== Neurospora crassa mrpl22 (Large ribosomal subunit protein uL22m) ==

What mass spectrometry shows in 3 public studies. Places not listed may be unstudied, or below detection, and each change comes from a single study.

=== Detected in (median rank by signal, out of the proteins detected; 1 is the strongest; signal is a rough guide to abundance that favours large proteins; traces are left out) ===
  mycelium: rank 1400 of 3600 (1 study)
  cultured cells: rank 1500 of 3200 (2 studies, 710 to 2300)
  conidia: rank 2000 of 3600 (1 study)